## Mus musculus Guca2b Guanylate cyclase activator 2B

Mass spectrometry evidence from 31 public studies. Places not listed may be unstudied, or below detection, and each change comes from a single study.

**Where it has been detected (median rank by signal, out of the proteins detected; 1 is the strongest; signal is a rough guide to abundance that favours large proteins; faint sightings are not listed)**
* urine — rank 98 of 600 (6 studies, 45 to 340)
* Paneth cells — rank 910 of 4600 (1 study)
* Paneth cells (Mus musculus with Salmonella enterica) — rank 960 of 4600 (1 study)
* blood plasma — rank 560 of 1100 (3 studies, 480 to 1200)
* cerebrospinal fluid — rank 1200 of 1900 (1 study)
* jejunum — rank 2500 of 6700 (2 studies, 2000 to 3100)
* renal proximal tubule cells — rank 1400 of 2000 (1 study)
* small intestine — rank 3600 of 6900 (1 study)
* intestine — rank 3500 of 6000 (2 studies, 3100 to 3900)
* kidney — rank 3500 of 5900 (9 studies, middle half 3300 to 4200)

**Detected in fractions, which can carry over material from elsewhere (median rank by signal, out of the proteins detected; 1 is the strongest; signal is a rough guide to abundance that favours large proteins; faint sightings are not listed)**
* blood serum, VLDL — rank 88 of 960 (1 study)

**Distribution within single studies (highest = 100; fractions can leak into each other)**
* kidney 100, liver 22, brain 20

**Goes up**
* adenine-induced chronic kidney disease vs control diet, both vehicle-treated — blood serum of adult male C57BL/6JCrl mice — 1.7× (n=5)
* differentiated (Wnt inhibition, IWP-2) vs crypt-like (Wnt stimulation, CHIR99021) — mini-gut organoids grown in Matrigel from mouse Lgr5+ intestinal stem cells — quantified only in Differentiated (n=3)
* 30% caloric restriction vs ad libitum feeding, both with vehicle — kidney of adult male C57Bl6 mice — 1.8× (n=5)
* 4 weeks vs 1 week of age — kidney of C57BL/6J mice — quantified only in 4 weeks (n=10)
* sepsis-associated acute kidney injury vs sepsis without kidney injury, both 24 h after LPS — kidney of adult male C57BL/6 mice — 2.7× (n=6)
* ischemia-reperfusion injury vs sham, both on control diet — kidney of male mice — 1.6× (n=3)
* dietary restriction vs ad libitum feeding — small intestinal crypts of young mice — 4.8× (n=4)
* proximal tubule megalin deletion vs Cre-negative control, before cardiac arrest and CPR — 24 h urine collections from adult LRP2(fl/fl);apoE-Cre mice — 11× (n=2)

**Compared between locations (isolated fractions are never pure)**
* kidney vs brain — Mus musculus — 4.9× higher (n=2)
* kidney vs liver, ZT4 — Mus musculus nuclear extract — quantified only in Kidney ZT4 (n=3)
* epithelial cell-enriched fraction vs whole jejunum tissue — Mus musculus — 1.6× higher (n=9)